**Small molecules in mouse IDH1 wild-type glioblastoma neurospheres (reversed-phase LC-MS, negative mode)**

Primary cells from experimentally induced mouse glioblastomas were grown as floating neurosphere cultures and their small molecules were profiled by untargeted reversed-phase LC-MS in negative ion mode. These NPA cultures carry the model's engineered driver lesions but have wild-type IDH1.

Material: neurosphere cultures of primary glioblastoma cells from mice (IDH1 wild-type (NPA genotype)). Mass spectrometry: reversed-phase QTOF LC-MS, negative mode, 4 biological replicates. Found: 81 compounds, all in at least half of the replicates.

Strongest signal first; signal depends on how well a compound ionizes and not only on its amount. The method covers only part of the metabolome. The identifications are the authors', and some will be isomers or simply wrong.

name	seen_in
Pyroglutamic acid	4/4
Succinic acid	4/4
Malic acid	4/4
Oleic acid	4/4
Glutathione disulfide	4/4
UDP-N-acetylgalactosamine	4/4
Phenylalanine	4/4
Pantothenic acid	4/4
Glutamic acid	4/4
PE 16:0_16:0	4/4
Tryptophan	4/4
Stearic acid	4/4
Isoleucine	4/4
Palmitic acid	4/4
FA 20:1	4/4
AMP	4/4
O-Succinylhomoserine	4/4
Tyrosine	4/4
N-Acetylneuraminic acid	4/4
Arachidonic acid	4/4
Fumaric acid	4/4
Palmitoleic acid	4/4
trans-Aconitic acid	4/4
Inosine	4/4
Linoleic acid	4/4
N-Acetylserine	2/4
Maleic acid	4/4
Citric acid	4/4
Glucose 6-phosphate	4/4
Gluconic acid	4/4
N-Acetylalanine	4/4
UMP	4/4
3-(4-Hydroxyphenyl)lactic acid	4/4
Erucic acid	4/4
Thymidine	4/4
Myristic acid	4/4
LPE 18:0	4/4
Uridine	4/4
Homoserine	4/4
Xanthine	4/4
Cytidine	3/4
N-Acetylglutamic acid	4/4
Azelaic acid	4/4
Heptadecanoic acid	4/4
Hypoxanthine	4/4
3-Hydroxy-3-methylglutaric acid	4/4
Nervonic acid	4/4
Valine	4/4
Arachidic acid	4/4
N-Acetylmethionine	4/4
Acrylic acid	4/4
Histidine	4/4
NAD+	4/4
Phytanic acid	4/4
Methylmaleic acid	4/4
Mannitol	3/4
Lauric acid	4/4
TMP	4/4
Suberic acid	4/4
Biotin	4/4
2-Hydroxy-3-methylbutyric acid	4/4
Glycerol 2-phosphate	3/4
S-Adenosylhomocysteine	4/4
4-Acetamidobutanoic acid	3/4
Glutaric acid	3/4
Methionine	2/4
Benzoic acid	4/4
Sebacic acid	4/4
Nonanoic acid	4/4
Behenic acid	4/4
Riboflavin	4/4
Orotic acid	4/4
Thymine	4/4
Aspartic acid	2/4
Tricarballylic acid	3/4
Guanosine	3/4
Myristoleic acid	4/4
N-Acetylleucine	3/4
Retinoic acid	3/4
Serine	2/4
N-Acetylphenylalanine	2/4

Acidic metabolites dominate, as expected in negative mode: pyroglutamic acid, the citric acid cycle intermediates succinate and malate, and free fatty acids such as oleic, stearic and palmitic acid. Oxidized glutathione also ranks near the top and may partly form during extraction.